**Adh6a Alcohol dehydrogenase 6A (class V) in Mus musculus**

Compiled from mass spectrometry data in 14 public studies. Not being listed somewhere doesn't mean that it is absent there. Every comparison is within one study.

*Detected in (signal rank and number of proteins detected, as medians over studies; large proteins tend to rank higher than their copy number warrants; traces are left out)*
- jejunum [rank 88 of 5500 (2 studies, 87 to 89)]
- feces (microbial community with Mus musculus) [rank 52 of 530 (2 studies, 31 to 74)]
- feces (Mus musculus with microbial community) [rank 44 of 170 (1 study)]
- feces [rank 56 of 140 (1 study)]
- intestine [rank 400 of 6000 (4 studies, 27 to 3300)]
- small intestine epithelium [rank 610 of 4900 (1 study)]
- ear dermis [rank 420 of 2000 (1 study)]
- small intestine [rank 1700 of 5200 (1 study)]
- skin [rank 2200 of 5400 (2 studies, 1600 to 2900)]
- stomach [rank 3100 of 7700 (2 studies, 2200 to 4000)]
- ileum [rank 3600 of 6100 (1 study)]

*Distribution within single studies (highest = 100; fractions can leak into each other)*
- small intestine 100, stomach 57

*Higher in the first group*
- high-fat diet vs control diet — faeces of mice — 6.8× (n=9)
- 4 weeks vs 1 week of age — spleen of C57BL/6J mice — 1.8× (n=10)

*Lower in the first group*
- 2'-fucosyllactose supplementation vs none, both on a high-fat diet — faeces of mice — 8.4× (n=9)